# Pus7 Pseudouridylate synthase 7 homolog, Mus musculus [Q91VU7]

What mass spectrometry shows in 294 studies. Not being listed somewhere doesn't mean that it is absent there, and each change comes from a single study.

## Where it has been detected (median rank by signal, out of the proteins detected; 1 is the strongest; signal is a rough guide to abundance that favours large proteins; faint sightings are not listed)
* MH22a cells [no. 460 of 6300 (1 study)]
* immortalized macrophages [no. 490 of 4900 (1 study)]
* spermatocytes [no. 840 of 7000 (1 study)]
* lung adenocarcinoma cells [no. 790 of 5500 (1 study)]
* calvarial osteoblasts [no. 750 of 4800 (1 study)]
* B16-F10 cells [no. 960 of 7400 (1 study)]
* LM3 cells [no. 870 of 5800 (1 study)]
* blood progenitor cells [no. 1000 of 8300 (1 study)]
* CLU177 cells [no. 780 of 4100 (1 study)]
* embryo head [no. 1100 of 7400 (1 study)]
* E0771 cells [no. 1000 of 6000 (1 study)]
* Ba/F3 cells [no. 990 of 4900 (3 studies, 820 to 1300)]
* preCFU-E bone marrow progenitors [no. 960 of 4400 (1 study)]
* corpus callosum [no. 980 of 4500 (1 study)]
* retinal progenitor cells [no. 1000 of 4700 (1 study)]
* LLC cells [no. 1100 of 5500 (1 study)]
* preMegE bone marrow progenitors [no. 970 of 4200 (1 study)]
* CGR8 cells [no. 1200 of 6000 (1 study)]
* somites [no. 1300 of 7500 (1 study)]
* posterior presomitic mesoderm [no. 1300 of 7400 (1 study)]
* pre-B cells [no. 870 of 3100 (1 study)]
* spermatogonia [no. 1200 of 5900 (2 studies, 1100 to 1300)]
* anterior presomitic mesoderm [no. 1400 of 7500 (1 study)]
* muscle satellite cells [no. 840 of 2700 (1 study)]
* ML-1 cells [no. 1400 of 7000 (1 study)]
* activated B cells [no. 1500 of 7800 (2 studies, 1200 to 1800)]
* IMG microglial cells [no. 1500 of 7700 (2 studies, 1200 to 1800)]
* Th2 cells [no. 1400 of 7200 (2 studies, 1200 to 1700)]
* immortalized bone marrow-derived macrophages [no. 1200 of 5100 (3 studies, 360 to 1900)]
* kidney medullary cells [no. 1100 of 4200 (1 study)]
* NCU10K cells [no. 1000 of 3600 (1 study)]
* C2C12 myoblasts [no. 720 of 1700 (1 study)]
* head [no. 1300 of 5800 (1 study)]
* N9 microglia [no. 1400 of 6300 (1 study)]
* spinal cord neural stem cells [no. 1300 of 5400 (1 study)]
* neuroblastoma tumor [no. 1700 of 8200 (2 studies, 1200 to 2100)]
* cytotoxic T cells [no. 1500 of 6600 (5 studies, 1400 to 2000)]
* activated splenocytes [no. 1300 of 5000 (1 study)]
* 3T3-L1 adipocytes [no. 910 of 2200 (1 study)]
* NSC-34 cells [no. 1600 of 6300 (1 study)]
* Pfa1 cells [no. 1300 of 4100 (1 study)]
* CD8+ T cells [no. 1600 of 6500 (14 studies, middle half 1200 to 1900)]
* small cell lung cancer cells [no. 1500 of 5700 (1 study)]
* gastruloids [no. 1400 of 5000 (1 study)]
* embryonic stem cells [no. 1500 of 5100 (20 studies, middle half 1200 to 1800)]
* T-cell blasts [no. 1300 of 4100 (1 study)]
* muscle stem cells [no. 1700 of 6900 (1 study)]
* neocortex [no. 1500 of 5100 (1 study)]
* bone marrow [no. 1900 of 7600 (2 studies, 1600 to 2100)]
* pancreas [no. 1800 of 7000 (3 studies, 1800 to 4400)]
* pluripotent stem cells [no. 1800 of 7000 (1 study)]
* BV-2 cells [no. 1700 of 6100 (4 studies, 1000 to 2500)]
* embryonic fibroblasts [no. 1800 of 6400 (18 studies, middle half 1500 to 2400)]
* lymph node T cells [no. 1900 of 7000 (1 study)]
* naive CD8+ T cells [no. 1600 of 4700 (2 studies, 860 to 2300)]
* mIMCD-3 cells [no. 1600 of 5100 (2 studies)]
* neural progenitor cells [no. 1600 of 4600 (2 studies, 1100 to 2000)]
* B cells [no. 1900 of 6800 (2 studies, 1700 to 2200)]
* lung tumor-derived cells [no. 1100 of 2000 (1 study)]
* NIH-3T3 cells [no. 1600 of 4900 (7 studies, 810 to 1900)]
* Hoxb8 progenitor cells [no. 1600 of 4800 (1 study)]
* MPC3 cells [no. 1200 of 2500 (1 study)]
* paw skin [no. 2000 of 6900 (2 studies, 1700 to 2300)]
* RAW264.7 cells (Mus musculus with Streptococcus suis) [no. 1300 of 2800 (1 study)]
* MEF cells [no. 1800 of 5100 (1 study)]
* Neuro-2a cells [no. 2100 of 7200 (2 studies, 1100 to 3100)]
* pancreatic epithelial cells [no. 1800 of 5400 (1 study)]
* spinal cord stem cell cultures [no. 1700 of 4900 (1 study)]
* LSK hematopoietic stem and progenitor cells [no. 980 of 1500 (1 study)]
* AML cells [no. 1900 of 5600 (1 study)]
* hematopoietic progenitor cells [no. 2100 of 6600 (1 study)]
* cortical astrocytes [no. 2200 of 6500 (1 study)]
* blastocyst [no. 1800 of 4400 (3 studies, 1600 to 1900)]
* cancer-associated fibroblasts [no. 2000 of 5500 (1 study)]
* pancreatic cancer cells [no. 2300 of 7100 (1 study)]
* intestinal organoids [no. 1900 of 4600 (1 study)]
* RAW264.7 cells [no. 2000 of 5300 (3 studies, 2000 to 2500)]
* podocytes [no. 2400 of 7400 (1 study)]
* bEnd.3 cells [no. 2100 of 5300 (2 studies, 1800 to 2400)]
* CD4+ T cells [no. 2400 of 7100 (6 studies, 1800 to 3000)]
* BMA3.1A7 cells [no. 2200 of 5500 (1 study)]
* thymus [no. 2600 of 7800 (3 studies, 1600 to 2800)]
* fibroblasts [no. 2400 of 6400 (2 studies, 2000 to 2800)]
* spleen B cells [no. 2300 of 5900 (2 studies, 2100 to 2600)]
* ovary [no. 2500 of 6900 (2 studies, 2100 to 3000)]
* spleen [no. 2700 of 7500 (9 studies, middle half 1700 to 3500)]
* activated T cells [no. 1500 of 2300 (1 study)]
* Th17 cells [no. 2100 of 4600 (2 studies, 1900 to 2400)]
* testis [no. 2700 of 7200 (5 studies, 1800 to 5000)]
* marginal zone B cells [no. 2200 of 4900 (1 study)]
* splenic marginal zone B cells [no. 2200 of 4900 (1 study)]
* MutuDC cells [no. 2600 of 6400 (1 study)]
* primary myoblasts [no. 2300 of 5000 (2 studies, 2000 to 2600)]
* lineage-negative bone marrow cells [no. 2100 of 4000 (1 study)]
* brown adipose tissue [no. 2800 of 7000 (2 studies, 130 to 5400)]
* forebrain [no. 2900 of 7600 (1 study)]
* embryo [no. 2500 of 5400 (2 studies, 1400 to 3500)]
* pericytes [no. 2400 of 5000 (1 study)]
* iKras PDAC cells [no. 2500 of 5100 (1 study)]
* tenocytes [no. 2700 of 6200 (1 study)]
* microglia [no. 2900 of 7200 (4 studies, 1600 to 4900)]
* AML12 cells [no. 2200 of 4100 (3 studies, 2000 to 2600)]
* mammary tumor cells [no. 1900 of 2800 (2 studies, 1800 to 1900)]
* forepaw [no. 2100 of 3500 (1 study)]
* retina [no. 3000 of 7300 (3 studies, 2700 to 5200)]
* stomach [no. 3100 of 7700 (3 studies, 2500 to 4300)]
* T cells [no. 2900 of 6800 (2 studies, 2600 to 3200)]
* spleen T cells [no. 2100 of 3300 (1 study)]
* nucleus pulposus [no. 2400 of 4300 (1 study)]
* inhibitory forebrain neurons [no. 2300 of 3800 (1 study)]
* intestinal epithelial cells [no. 3100 of 7300 (1 study)]
* GT1-7 cells [no. 2300 of 3700 (1 study)]
* jejunum [no. 3300 of 7600 (2 studies, 3100 to 3500)]
* C2C12 cells [no. 3000 of 6100 (2 studies, 2200 to 3800)]
* neural stem cells [no. 2500 of 4000 (3 studies, 1300 to 2500)]
* ileum [no. 3000 of 6100 (1 study)]
* large intestine [no. 3300 of 7300 (1 study)]
* Hepa 1-6 cells [no. 3100 of 6100 (2 studies, 3000 to 3100)]
* hepatoma cells [no. 3700 of 8600 (1 study)]
* kidney [no. 3500 of 7800 (4 studies, 2100 to 5000)]
* γδT17 cells [no. 3100 of 6100 (1 study)]
* distal colon [no. 3100 of 6000 (1 study)]
* thoracic aorta [no. 3600 of 7900 (1 study)]
* peritoneal macrophages [no. 3500 of 6800 (1 study)]
* proximal colon [no. 3300 of 5900 (1 study)]
* bone marrow-derived macrophages [no. 3400 of 6300 (5 studies, 2500 to 4800)]
* cardiac outflow tract [no. 3300 of 6200 (1 study)]
* intestinal crypts [no. 2700 of 4100 (1 study)]
* glomeruli [no. 4200 of 9700 (1 study)]
* bone marrow inflammatory monocytes [no. 3500 of 6700 (1 study)]
* small intestine [no. 3400 of 6000 (2 studies, 3000 to 3800)]
* preosteoclasts [no. 3200 of 5600 (1 study)]
* colon [no. 4200 of 8800 (3 studies, 3700 to 5200)]
* hippocampal neurons [no. 3800 of 7300 (2 studies, 2600 to 4900)]
* round spermatids [no. 3500 of 6100 (2 studies, 3300 to 3600)]
* forebrain excitatory neurons [no. 3100 of 4700 (1 study)]
* pancreatic islets [no. 4200 of 8500 (2 studies, 3400 to 4900)]
* bone marrow monocytes [no. 2900 of 4200 (1 study)]
* embryonic cerebral cortex [no. 3700 of 6200 (2 studies, 3400 to 3900)]
* Paneth cells [no. 3200 of 4600 (1 study)]
* spinal cord macrophages [no. 4300 of 8400 (1 study)]
* lung [no. 3900 of 6800 (8 studies, middle half 2700 to 4500)]
* liver [no. 4000 of 6500 (20 studies, middle half 3400 to 4500)]
* gonadal adipose tissue [no. 4000 of 6400 (1 study)]
* lung fibroblasts [no. 4200 of 7100 (1 study)]
* cortical neurons [no. 4400 of 7700 (2 studies, 3400 to 5400)]
* J774A.1 cells [no. 3900 of 5900 (1 study)]
* intestine [no. 4500 of 7800 (2 studies, 3800 to 5200)]
* hippocampus [no. 4400 of 6800 (1 study)]
* epididymal white adipose tissue [no. 4400 of 6700 (2 studies, 4000 to 4900)]
* femur [no. 4300 of 6200 (1 study)]
* cultured microglia [no. 4600 of 7000 (1 study)]
* cortex [no. 4500 of 6700 (1 study)]
* mast cells [no. 4500 of 6600 (1 study)]
* striatum [no. 4500 of 6500 (3 studies, 2400 to 5000)]
* skeletal muscle [no. 5000 of 7500 (2 studies, 4100 to 5900)]
* brain [no. 5100 of 7800 (5 studies, 220 to 6700)]
* subcutaneous adipose tissue [no. 5700 of 8700 (1 study)]
* MIN6 cells [no. 5600 of 8300 (1 study)]
* visceral adipose tissue [no. 5800 of 8700 (1 study)]

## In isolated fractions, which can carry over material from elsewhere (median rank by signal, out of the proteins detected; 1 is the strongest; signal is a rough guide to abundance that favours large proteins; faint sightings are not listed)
* bone marrow, cytoplasm [no. 1100 of 7300 (1 study)]
* early differentiated embryonic stem cells, chromatin [no. 960 of 4200 (1 study)]
* embryonic stem cells, nucleus [no. 970 of 4200 (1 study)]
* epiblast stem cells, chromatin [no. 1000 of 4000 (1 study)]
* embryonic stem cells, chromatin [no. 1000 of 3900 (4 studies, 700 to 1200)]
* brain endothelial cells, extracellular vesicles [no. 1400 of 4900 (1 study)]

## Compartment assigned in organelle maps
* cytoplasm (UniProt gives nucleus) [liver]

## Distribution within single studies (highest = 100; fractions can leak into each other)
* blastocyst 100, 8-cell embryo 62, morula 59, 4-cell embryo 46, down to MII oocytes 32
* BV-2 cells 100, microglia 83, cultured microglia 17
* bone marrow 100, spleen 84, stomach 63, large intestine 59, down to brain 23
* paw skin 100, dorsal root ganglion 15, sciatic nerve 14, dorsal spinal cord 12
* fractions of neural stem cells: cytosol 100, whole 49, nucleus 10
* fractions of 4T1 cells: small extracellular vesicles 100, 2800 g pellet 87, large extracellular vesicles 86, blebbisomes 51, down to motile vesicles 23

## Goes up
* Lactobacillus reuteri lysate vs untreated, day 8 of differentiation, in 3T3-L1 adipocytes differentiated in culture: 1.6-fold (n=4)
* LPS + IL-4 stimulation vs naive, in primary B cells from mouse lymph nodes, activated in culture: 3.2-fold (n=3)
* activated vs naive, in primary B cells from mouse lymph nodes: 4.1-fold (n=3)
* LPS and IL-4 (24 h) vs naive, in CD19+ B cells sorted from lymph nodes of adult C57BL/6 mice: 3-fold (n=3)
* anti-CD40 + IL-4 (40 h) vs naive, in B cells purified from lymph nodes of adult C57BL/6 mice: 1.5-fold (n=3)
* anti-IgM (40 h) vs naive, in B cells purified from lymph nodes of adult C57BL/6 mice: 2.4-fold (n=3)
* anti-IgM + anti-CD40 (40 h) vs naive, in B cells purified from lymph nodes of adult C57BL/6 mice: 2.7-fold (n=3)
* anti-IgM + anti-CD40 + IL-4 (40 h) vs naive, in B cells purified from lymph nodes of adult C57BL/6 mice: 2.2-fold (n=3)
* anti-IgM + IL-4 (40 h) vs naive, in B cells purified from lymph nodes of adult C57BL/6 mice: 1.8-fold (n=3)
* blastocyst vs full-grown oocyte, in blastocysts from C57BL/6J female x PWK/PhJ male mice, cultured in vitro from 8-cell embryos vs full-grown oocytes of C57BL/6J female mice: quantified only in Blastocyst (n=2)
* CD3/CD28 stimulation for 48 h vs not stimulated, Foxk1 knockout, in CD8+ T cells from wild-type mice: 1.7-fold (n=4)
* Rbm20 knockout vs wild type, in NP-40 soluble fraction of left ventricles of 14-17 week old mice: 1.7-fold (n=4)
* Foxn1 overexpression vs GFP control, both in normoxia, in cultured mouse keratinocytes co-cultured with dermal fibroblasts: 1.9-fold
* Foxn1 overexpression vs GFP control, both in hypoxia, in cultured mouse keratinocytes co-cultured with dermal fibroblasts: 1.9-fold
* liver-specific Lonp1 knockout vs wild type, in liver of mice: 1.9-fold (n=3)
* 32 °C vs 37 °C, both in 350 mOsm/l medium, in quiescent primary lung fibroblasts from mice, grown to confluence in culture: 1.4-fold (n=2)
* 24 h activation with anti-CD3/CD28 vs resting, young mice, in naive CD4+ T cells purified from spleens of mice: 4.2-fold (n=3)
* Pkp2 conditional knockout vs control, in right ventricle of mice: 1.4-fold (n=5)
* round spermatids vs late diplotene spermatocytes, in sorted male germ cells from mouse testis: 1.8-fold (n=3)
* Mov10l1 conditional knockout vs littermate control, in testes of adult mice: 1.7-fold (n=5)

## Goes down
* Myc knockout vs control, in splenic follicular B cells from mice, sorted and activated in culture with anti-IgM and IL-4 for 24 h: 1.8-fold (n=3)
* Compound 27 Elovl1 inhibitor (5 days) vs vehicle, in cytoplasmic fraction of bone marrow cells from INR leukemic mice co-cultured with bone marrow endothelial cells: 1.6-fold (n=3)
* Compound 27 Elovl1 inhibitor (7 days) vs vehicle, in membrane fraction of bone marrow cells from INR leukemic mice co-cultured with bone marrow endothelial cells: 2.3-fold (n=3)
* 4 weeks vs 1 week of age, in brain of C57BL/6J mice: 1.7-fold (n=9)
* CRM12 C. rodentium-attached cells (6 dpi) vs uninfected, in EpCAM+ colonic epithelial cells sorted from distal colon of C57BL/6 mice: 1.3-fold (n=3)
* CYLD-deficient vs wild-type, day 3 of reprogramming, in mouse embryonic fibroblasts and early iPSC colonies during reprogramming with Yamanaka factors: 1.7-fold (n=3)
* CYLD-deficient vs wild-type, day 4 of reprogramming, in mouse embryonic fibroblasts and early iPSC colonies during reprogramming with Yamanaka factors: 1.6-fold (n=3)
* day 4 neutrophils vs day 0 progenitors, control cells, in neutrophils differentiated from mouse Hoxb8 cells for 4 days vs mouse Hoxb8 cell-derived progenitors, before differentiation: 20-fold (n=3)
* Pam3CSK4 priming then transfected Kdo2-lipid A vs untreated, in immortalized bone-marrow-derived macrophages from mice: 1.5-fold (n=3)
* differentiated enterocyte-like state (Wnt inhibition with IWP-2) vs crypt-like state (Wnt stimulation with CHIR99021), in mini-gut organoids grown from mouse Lgr5+ intestinal stem cells in Matrigel: 1.6-fold (n=3)
* differentiated (Wnt inhibition, IWP-2) vs crypt-like (Wnt stimulation, CHIR99021), in mini-gut organoids grown in Matrigel from mouse Lgr5+ intestinal stem cells: 1.6-fold (n=3)
* 4-OHT-induced Cdk8 deletion (Cdk8/19 knockout) vs ethanol vehicle, in small intestinal organoids from VillinCreER T2 Cdk8 flox/flox Cdk19 knockout mice: 1.6-fold (n=3)
* 4 weeks vs 1 week of age, in kidney of C57BL/6J mice: 2.1-fold (n=10)
* postnatal day 1 vs embryonic day 15.5, wild type, in whole lenses of postnatal day 1 C57BL/6J mice vs whole lenses of embryonic day 15.5 C57BL/6J mice: 1.3-fold (n=3)
* 450 mOsm/l medium vs 350 mOsm/l control, both at 37 °C, in quiescent primary lung fibroblasts from mice, grown to confluence in culture: 1.4-fold (n=2)
* day 21 vs day 7 of osteogenic differentiation, in matrix vesicles isolated from extracellular matrix of MC3T3-E1 mouse osteoblast cultures: 2.1-fold (n=3)
* osmotic stress (sucrose 450 mosm/L, 24 h) vs control medium, both mock transfected, in mouse embryonic fibroblast (MEF) cells: 1.6-fold (n=5)
* osmotic stress (sucrose 450 mosm/L, 24 h) vs control medium, both Bpgm knockdown, in mouse embryonic fibroblast (MEF) cells: 1.9-fold (n=5)
* tirapazamine-resistant subline (kept in 5 µM tirapazamine) vs parental line, in mouse MH22a hepatoma cells: 1.3-fold (n=3)
* zygotene vs leptotene spermatocytes, in sorted male germ cells from mouse testis: 2-fold (n=3)
* 4 weeks vs 1 week of age, in spleen of C57BL/6J mice: 1.7-fold (n=10)
* cold (5 °C) vs thermoneutral (30 °C), 3 weeks, in subcutaneous white adipose tissue of male C57BL/6J mice: 1.5-fold (n=5)

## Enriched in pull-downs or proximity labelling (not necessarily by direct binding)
* MCM2-TurboID pull-down vs control, in streptavidin pull-downs of biotinylated proteins from S-phase synchronized mouse NIH3T3 cells: quantified only in MCM2 (n=2)
* POLE3-TurboID pull-down vs control, in streptavidin pull-downs of biotinylated proteins from S-phase synchronized mouse NIH3T3 cells: quantified only in POLE3 (n=2)
* B2 SINE 3' fragment RNA pull-down vs biotin-only pull-down, in sciatic nerve axoplasm of mice, pulled down with biotinylated RNA: 2.3-fold (n=3)

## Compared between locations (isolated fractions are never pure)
* MoVes vs small EVs, in extracellular vesicles from mouse 4T1 breast cancer cells: 4-fold lower (n=3)
* MoVes vs large EVs, in extracellular vesicles from mouse 4T1 breast cancer cells: 4.4-fold lower (n=3)
* nuclear extract vs cytosolic fraction, in fractions of E14 mouse embryonic stem cells: 4.4-fold lower (n=2)
* kidney vs brain, in Mus musculus: 1.5-fold higher (n=2)
* liver vs brain, in Mus musculus: 1.6-fold higher (n=2)
* nucleus vs whole cell input, in mouse neural stem cells: 5-fold lower (n=4)
* nucleus vs cytosol, in mouse neural stem cells: 10-fold lower (n=4)
* TIS vs parental cell lysate, in Mus musculus T-cell blasts: 4.2-fold lower (n=3)
* exosomes vs parental cell lysate, in Mus musculus T-cell blasts: 11-fold lower (n=3)
* TIS vs parental cell lysate, in Mus musculus T-cell blasts: 4.7-fold lower (n=3)
* exosomes vs parental cell lysate, in Mus musculus T-cell blasts: 3.4-fold lower (n=3)

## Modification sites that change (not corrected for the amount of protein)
* S40 phosphorylation (Q91VU7): BCNU and auranofin (2 h) vs untreated, both without insulin, in 3T3-L1 adipocytes differentiated in culture from fibroblasts: 2.4-fold higher (n=4)
* S40 phosphorylation (Q91VU7): BCNU and auranofin (2 h) vs untreated, both stimulated with insulin, in 3T3-L1 adipocytes differentiated in culture from fibroblasts: 2.5-fold higher (n=4)
* S40 phosphorylation (Q91VU7): chronic insulin vs untreated, both insulin-stimulated, in mouse 3T3-L1 adipocytes differentiated in culture: 2-fold lower (n=4)
* S40 phosphorylation (Q91VU7): chronic insulin vs untreated, both unstimulated, in mouse 3T3-L1 adipocytes differentiated in culture: 2-fold lower (n=4)
* S40 phosphorylation (Q91VU7): ruxolitinib and EPO vs EPO alone, wild-type JAK2, in mouse Ba/F3 pro-B cells expressing JAK2: 1.6-fold higher (n=4)
* S40 phosphorylation (Q91VU7): cisplatin (5 µM, 4 h) vs untreated, in mouse embryonic stem cells grown in SILAC medium: 3.7-fold higher (n=6)
* S40 phosphorylation (Q91VU7): etoposide (0.5 µM, 4 h) vs untreated, in mouse embryonic stem cells grown in SILAC medium: 5-fold higher (n=2)
* S40 phosphorylation (Q91VU7): 4OHT induction of cRAF-ErT2 (2 h) vs non-induced, both with DMSO, in Erk1-knockout, Erk2-null mouse embryonic stem cells expressing analogue-sensitive Erk2 Q103A and inducible cRAF-ErT2: 1.3-fold lower (n=3)
* S40 phosphorylation (UID14451): 1 Gy X-rays vs unirradiated, 0.5 h after irradiation, in mouse IB10 embryonic stem cells: 1.8-fold higher (n=6)
* S40 phosphorylation (UID14451): 1 Gy X-rays vs unirradiated, 4 h after irradiation, in mouse IB10 embryonic stem cells: 1.6-fold higher (n=6)
* S40 phosphorylation (UID14451): 1 Gy X-rays vs unirradiated, 0.5 h after irradiation, in Xrcc5 (Ku80) knockout cells, in Xrcc5 (Ku80) knockout mouse IB10 embryonic stem cells: 2-fold higher (n=4)
* S40 phosphorylation (Q91VU7): 15 Gy irradiation vs no irradiation, PARPi-naive tumours, in BRCA1-deficient KB1P mammary tumours of mice: 9.4-fold higher (n=12)
* S40 phosphorylation (Q91VU7): 15 Gy irradiation vs no irradiation, PARPi-resistant tumours, in BRCA1-deficient KB1P mammary tumours of mice: 7.9-fold higher (n=12)
* S657 phosphorylation (Q91VU7): etoposide (0.5 µM, 4 h) vs untreated, in mouse embryonic stem cells grown in SILAC medium: 2.9-fold lower (n=2)